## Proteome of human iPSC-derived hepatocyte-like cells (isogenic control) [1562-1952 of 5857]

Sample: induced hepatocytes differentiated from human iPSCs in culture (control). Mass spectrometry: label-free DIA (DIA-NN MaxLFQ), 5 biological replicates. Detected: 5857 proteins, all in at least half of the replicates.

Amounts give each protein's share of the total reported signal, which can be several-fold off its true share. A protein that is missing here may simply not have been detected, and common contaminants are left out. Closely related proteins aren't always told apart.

rank	gene	amount (ppm)	detected_in
1562	GPX2	100	5/5
1563	NUDT9	100	5/5
1564	YARS1	100	5/5
1565	API5	100	5/5
1566	WARS1	100	5/5
1567	NDC1	100	5/5
1568	TMTC3	100	5/5
1569	BORCS6	100	5/5
1570	PRPSAP2	100	5/5
1571	MAT2A	100	5/5
1572	MRPS16	100	5/5
1573	CARS2	100	5/5
1574	STX5	100	5/5
1575	IARS1	100	5/5
1576	DCTN2	100	5/5
1577	MRPS2	100	5/5
1578	PI4KA	100	5/5
1579	FECH	100	5/5
1580	CDC5L	100	5/5
1581	BTF3L4	100	5/5
1582	CTSV	100	5/5
1583	TWF2	100	5/5
1584	MTHFD1	100	5/5
1585	SLC2A5	100	5/5
1586	NMT1	100	5/5
1587	CTPS1	100	5/5
1588	COASY	100	5/5
1589	SQLE	100	5/5
1590	SERPINB6	100	5/5
1591	EXOSC4	100	5/5
1592	GOLGA4	100	5/5
1593	SPTLC2	100	5/5
1594	IGSF3	100	5/5
1595	MRPL47	100	5/5
1596	SEPTIN8	100	5/5
1597	CORO2A	100	5/5
1598	NARS2	100	5/5
1599	SAR1B	100	5/5
1600	STRN4	100	5/5
1601	NUMB	100	5/5
1602	CERS6	100	5/5
1603	CHP1	100	5/5
1604	MRPL49	100	5/5
1605	DNAJC11	100	5/5
1606	MTREX	100	5/5
1607	PAIP1	100	5/5
1608	ACAD11	100	5/5
1609	IL6ST	100	5/5
1610	GGCX	100	5/5
1611	NID1	100	5/5
1612	SCO2	100	5/5
1613	SF3B5	100	5/5
1614	PAFAH1B2	100	5/5
1615	GALNT7	100	5/5
1616	NME3	100	5/5
1617	MCCC2	100	5/5
1618	CHDH	100	5/5
1619	TFG	100	5/5
1620	ANO6	100	5/5
1621	ABHD16A	100	5/5
1622	MACF1	100	5/5
1623	PLA2G12B	100	5/5
1624	BUB3	100	5/5
1625	MRPL13	99	5/5
1626	UBQLN2	99	5/5
1627	PDCD6	99	5/5
1628	UBE2D3	99	5/5
1629	ATXN2L	99	5/5
1630	FKBP1A	99	5/5
1631	TPBG	99	5/5
1632	SMU1	99	5/5
1633	ATP6V1H	99	5/5
1634	CLPP	99	5/5
1635	EWSR1	99	5/5
1636	COA6	99	5/5
1637	HAGH	99	5/5
1638	UBA2	98	5/5
1639	SRSF11	98	5/5
1640	GNA11	98	5/5
1641	NDUFA2	98	5/5
1642	GOLGA5	98	5/5
1643	ZNF207	98	5/5
1644	MMUT	98	5/5
1645	CSTF1	98	5/5
1646	HNRNPH2	98	5/5
1647	SIDT2	98	5/5
1648	MRPL24	98	5/5
1649	FARSB	98	5/5
1650	PRMT1	98	5/5
1651	SRC	98	5/5
1652	PFKL	98	5/5
1653	SHPK	97	5/5
1654	SFXN5	97	5/5
1655	PTRH2	97	5/5
1656	WDR82	97	5/5
1657	ANXA11	97	5/5
1658	NUP107	97	5/5
1659	MRPL57	97	5/5
1660	NUP88	97	5/5
1661	FNDC3B	97	5/5
1662	PCMT1	97	5/5
1663	PDCD6IP	97	5/5
1664	ATP1B3	97	5/5
1665	OSBPL9	96	5/5
1666	HNRNPH3	96	5/5
1667	FAM114A1	96	5/5
1668	C11orf54	96	5/5
1669	CISD2	96	5/5
1670	MRPS7	96	5/5
1671	AGPAT4	96	5/5
1672	FEN1	96	5/5
1673	HNRNPDL	96	5/5
1674	HPGD	96	5/5
1675	RSL1D1	96	5/5
1676	EIF3E	96	5/5
1677	AMT	96	5/5
1678	BAG6	96	5/5
1679	CAPNS1	96	5/5
1680	MAP2K1	95	5/5
1681	RAB8A	95	5/5
1682	PPP1R12A	95	5/5
1683	SULT1A1	95	5/5
1684	C8orf82	95	5/5
1685	DDX21	95	5/5
1686	DPPA4	95	4/5
1687	GOSR2	95	5/5
1688	ITGB5	95	5/5
1689	SUOX	95	5/5
1690	NUP50	95	5/5
1691	PDXK	94	5/5
1692	ARID3A	94	5/5
1693	NUP98	94	5/5
1694	ATP2C1	94	5/5
1695	PRPS1	94	5/5
1696	PDP1	94	5/5
1697	TMEM43	94	5/5
1698	GALNT6	94	5/5
1699	STAT1	94	5/5
1700	RDH14	94	5/5
1701	SLC37A4	94	5/5
1702	H6PD	94	5/5
1703	CSNK2A2	94	5/5
1704	GIPC1	94	5/5
1705	DSG2	94	5/5
1706	EIF4G2	94	5/5
1707	DUOXA2	94	5/5
1708	DDT	94	5/5
1709	H1-1	94	5/5
1710	DCTN1	93	5/5
1711	MRPL53	93	5/5
1712	MRPL16	93	5/5
1713	ALDH1B1	93	5/5
1714	ARL6IP5	93	5/5
1715	GALK1	93	5/5
1716	QKI	93	5/5
1717	MSMO1	93	5/5
1718	SPATS2L	93	5/5
1719	OSBP	93	5/5
1720	SRP72	92	5/5
1721	TIMP3	92	5/5
1722	WFS1	92	5/5
1723	MRPL2	92	5/5
1724	DMD	92	5/5
1725	KIT	92	5/5
1726	EGFR	92	5/5
1727	SDF4	92	5/5
1728	NDUFAF4	92	5/5
1729	LSM6	92	5/5
1730	SON	92	5/5
1731	CSTF2	92	5/5
1732	SLC35B2	92	5/5
1733	H1-10	91	5/5
1734	ESYT2	91	5/5
1735	PSME3	91	5/5
1736	SCAF11	91	5/5
1737	NUDC	91	5/5
1738	VMA12	91	5/5
1739	MTARC2	91	5/5
1740	NUP133	91	5/5
1741	MAGOH/MAGOHB	91	5/5
1742	EPS8L2	91	5/5
1743	PCYT2	91	5/5
1744	TRIM71	91	5/5
1745	GBA1	91	5/5
1746	TMUB1	91	5/5
1747	XPNPEP1	90	5/5
1748	VMA22	90	4/5
1749	SEC16A	90	5/5
1750	LTA4H	90	5/5
1751	UPF1	90	5/5
1752	CTNNBL1	90	5/5
1753	GLRX	90	5/5
1754	COG7	90	5/5
1755	COL22A1	90	5/5
1756	CHERP	90	5/5
1757	SCRN1	90	5/5
1758	IDI1	90	5/5
1759	RCN3	90	5/5
1760	MTFR1L	90	5/5
1761	SMPD4	90	5/5
1762	SRP68	90	5/5
1763	GPS1	90	5/5
1764	PNO1	90	5/5
1765	DAP3	90	5/5
1766	SNX12	90	5/5
1767	FBLN1	90	5/5
1768	YTHDF3	90	5/5
1769	PAWR	90	5/5
1770	C11orf98	90	5/5
1771	RNF13	89	5/5
1772	ERLIN1	89	5/5
1773	POLDIP3	89	5/5
1774	RAVER1	89	5/5
1775	PRKACA	89	5/5
1776	SMARCC1	89	5/5
1777	MEAK7	89	5/5
1778	LCT	89	5/5
1779	ATP2B1	89	5/5
1780	PCYT1A	89	5/5
1781	FBP1	89	5/5
1782	ALCAM	89	5/5
1783	SGTA	89	5/5
1784	ENY2	89	5/5
1785	TXLNA	89	5/5
1786	MCCC1	89	5/5
1787	XRN2	89	5/5
1788	CTBS	89	5/5
1789	NDUFA10	89	5/5
1790	DAGLB	89	5/5
1791	P3H3	88	5/5
1792	NIT1	88	5/5
1793	CPSF7	88	5/5
1794	ITFG1	88	5/5
1795	USP5	88	5/5
1796	GPC4	88	5/5
1797	ETF1	88	5/5
1798	SMS	88	5/5
1799	ANP32B	88	5/5
1800	FAM177A1	88	5/5
1801	AAAS	88	5/5
1802	VPS4B	88	5/5
1803	VARS1	88	5/5
1804	TNKS1BP1	88	5/5
1805	CDC42SE1	88	5/5
1806	PEX3	87	5/5
1807	SNX6	87	5/5
1808	SLC44A2	87	5/5
1809	NDUFAF7	87	5/5
1810	MRPL32	87	5/5
1811	LYRM4	87	5/5
1812	RHOT2	87	5/5
1813	PGP	87	5/5
1814	CSNK1A1	87	5/5
1815	RMDN1	87	5/5
1816	B4GALT4	87	5/5
1817	GAMT	87	5/5
1818	CSE1L	86	5/5
1819	EXOC5	86	5/5
1820	HSPA2	86	5/5
1821	NOP56	86	5/5
1822	TCERG1	86	5/5
1823	MRPL43	86	5/5
1824	SEZ6L2	86	5/5
1825	VAC14	86	5/5
1826	RAD50	86	5/5
1827	RAB33B	86	5/5
1828	DDX42	86	5/5
1829	COX7A2L	86	5/5
1830	PBXIP1	86	5/5
1831	NADK2	86	5/5
1832	PLEKHA5	86	5/5
1833	CAPN2	86	5/5
1834	MFF	86	5/5
1835	CARS1	86	5/5
1836	PARS2	86	5/5
1837	FAM98A	86	5/5
1838	SF3A3	86	5/5
1839	ARFIP2	85	5/5
1840	ARRB1	85	5/5
1841	CD44	85	5/5
1842	PRODH	85	5/5
1843	SYNCRIP	85	5/5
1844	AHSA1	85	5/5
1845	KPNA4	85	5/5
1846	AUH	85	5/5
1847	SURF1	85	5/5
1848	CST3	85	5/5
1849	MRPS15	85	5/5
1850	HCFC1	85	5/5
1851	PALS2	85	5/5
1852	KDSR	85	5/5
1853	ARL5B	85	5/5
1854	AGPAT3	85	5/5
1855	LRATD2	85	5/5
1856	GORASP1	85	5/5
1857	ARF6	84	5/5
1858	USP7	84	5/5
1859	NOP2	84	5/5
1860	AGPAT2	84	5/5
1861	RIDA	84	5/5
1862	PAFAH1B1	84	5/5
1863	MRPL44	84	5/5
1864	HEXIM2	84	5/5
1865	EPB41	84	5/5
1866	GPC6	84	5/5
1867	THOC6	84	5/5
1868	PSMD9	84	5/5
1869	MAN2B2	84	5/5
1870	SYVN1	84	5/5
1871	HEPH	83	5/5
1872	MTDH	83	5/5
1873	LSM3	83	5/5
1874	RBM26	83	5/5
1875	STRN	83	5/5
1876	YBX1	83	5/5
1877	DARS2	83	5/5
1878	ABCG2	83	5/5
1879	MRPS17	83	5/5
1880	AARS2	83	5/5
1881	NSUN2	83	5/5
1882	SPINT2	83	5/5
1883	SAE1	83	5/5
1884	USP10	82	5/5
1885	CTNNA2	82	5/5
1886	HGS	82	5/5
1887	EIF1AX	82	5/5
1888	TOM1	82	5/5
1889	SRPK1	82	5/5
1890	MSH3	82	4/5
1891	ZDHHC5	82	5/5
1892	SH3GL1	82	5/5
1893	MAP2K2	82	5/5
1894	PARP1	82	5/5
1895	FUT8	82	5/5
1896	PSMD10	82	5/5
1897	RSU1	82	5/5
1898	PFDN5	82	5/5
1899	C19orf25	82	4/5
1900	SBDS	82	5/5
1901	DDX49	81	5/5
1902	GPD1	81	5/5
1903	TEX264	81	5/5
1904	GMPS	81	5/5
1905	CHMP1B	81	5/5
1906	TAMM41	81	5/5
1907	YIF1B	81	5/5
1908	ATIC	81	5/5
1909	AGK	81	5/5
1910	IMPA1	81	5/5
1911	PRKRA	81	5/5
1912	YIPF5	81	5/5
1913	PLBD1	81	5/5
1914	ORC2	80	4/5
1915	MRPL27	80	5/5
1916	ACTL6A	80	5/5
1917	PDCD5	80	5/5
1918	VPS26A	80	5/5
1919	ALG11	80	5/5
1920	USP14	80	5/5
1921	CKAP5	80	5/5
1922	AP3M1	80	5/5
1923	COX20	80	5/5
1924	PRPF40A	80	5/5
1925	NDUFA7	80	5/5
1926	ERGIC1	80	5/5
1927	MCM6	80	5/5
1928	APOO	80	5/5
1929	CNN1	80	5/5
1930	PPID	80	5/5
1931	PHPT1	80	5/5
1932	BCAS2	80	5/5
1933	PLCD3	80	5/5
1934	PIP4K2C	80	5/5
1935	LSM4	80	5/5
1936	ANXA4	80	5/5
1937	TES	80	5/5
1938	RAB3GAP2	80	5/5
1939	STK26	80	5/5
1940	ACBD5	80	5/5
1941	MRPS33	80	5/5
1942	HAVCR1	79	5/5
1943	ST14	79	5/5
1944	ACTG2	79	5/5
1945	ALAS1	79	5/5
1946	ARMCX1	79	5/5
1947	TMEM214	79	5/5
1948	IDUA	79	5/5
1949	NUP35	79	5/5
1950	RP2	79	5/5
1951	LEFTY2	79	5/5
1952	GLT8D1	79	5/5